Sus scrofa IGHG6-2 (IgG heavy chian constant region) [K7ZMG0]

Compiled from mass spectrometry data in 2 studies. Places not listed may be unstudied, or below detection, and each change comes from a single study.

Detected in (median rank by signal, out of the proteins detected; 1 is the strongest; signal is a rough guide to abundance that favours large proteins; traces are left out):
- vocal fold [#350 of 1600 (1 study)]
- small intestine submucosa [#330 of 1300 (1 study)]
- heart [#360 of 1400 (1 study)]